# CP12, Small protein associating with GAPDH and PRK___(1 of 2) PF02672 - CP12 domain (CP12), Chlamydomonas reinhardtii

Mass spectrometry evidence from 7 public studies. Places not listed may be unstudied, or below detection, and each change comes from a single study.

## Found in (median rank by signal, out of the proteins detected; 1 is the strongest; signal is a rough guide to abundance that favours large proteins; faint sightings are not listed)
cultured cells — rank 550 of 2800 (7 studies, 49 to 2200)

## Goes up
Chlamydomonas reinhardtii cells grown photoautotrophically in TP medium (strains CC-124, CC-125 and CC-4375 IFT46::YFP); high light for 24 h vs normal light: 1.7× (n=12)

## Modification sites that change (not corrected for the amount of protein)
S55 phosphorylation (A6Q0K5): Chlamydomonas reinhardtii cells grown photoautotrophically in TP medium (strains CC-124, CC-125 and CC-4375 IFT46::YFP); high light for 24 h vs normal light: 1.7× higher (n=12)